Fam171a1, Family with sequence similarity 171, member A1 in Rattus norvegicus

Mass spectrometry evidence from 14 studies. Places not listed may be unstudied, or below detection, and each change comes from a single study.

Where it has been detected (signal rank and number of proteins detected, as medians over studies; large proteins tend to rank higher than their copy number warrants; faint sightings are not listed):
- primitive heart tube | no. 3000 of 7100 (1 study)
- hippocampus | no. 3700 of 8000 (3 studies, 3400 to 4100)
- frontal cortex | no. 3500 of 6700 (1 study)
- medial prefrontal cortex | no. 3100 of 4500 (1 study)
- medial amygdala | no. 3100 of 4500 (1 study)
- cerebellar white matter | no. 3300 of 4900 (1 study)
- glomerulus | no. 4100 of 6200 (1 study)
- heart | no. 4600 of 6700 (1 study)

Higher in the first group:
- Tbx18 transduction vs GFP transduction, in neonatal rat ventricular myocytes in culture: 1.4-fold (n=5)

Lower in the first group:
- thapsigargin 200 nM (16 h) vs untreated, in rat INS-1E insulinoma cells: 1.5-fold (n=2)
- thapsigargin 200 nM (24 h) vs untreated, in rat INS-1E insulinoma cells: 1.8-fold (n=2)
- 3 h after oleic acid vs before treatment, in lung tissue of rats: 1.5-fold (n=3)

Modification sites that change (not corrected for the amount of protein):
- S429 phosphorylation (D4A7Y4): cyclosporine A (3 days) vs saline vehicle, in kidney of Wistar rats: 1.9-fold higher (n=4)
- S457 phosphorylation (D4A7Y4): cyclosporine A (3 days) vs saline vehicle, in kidney of Wistar rats: 1.7-fold higher (n=4)